Title: Neurospora crassa NCU08903 H/ACA ribonucleoprotein complex subunit NOP10

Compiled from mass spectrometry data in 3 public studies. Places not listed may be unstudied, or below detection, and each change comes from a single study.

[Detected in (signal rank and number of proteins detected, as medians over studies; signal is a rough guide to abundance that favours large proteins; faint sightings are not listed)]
* cultured cells	#1500 of 3200 (2 studies, 1200 to 1900)
* mycelium	#1700 of 3600 (1 study)
* conidia	#2100 of 3600 (1 study)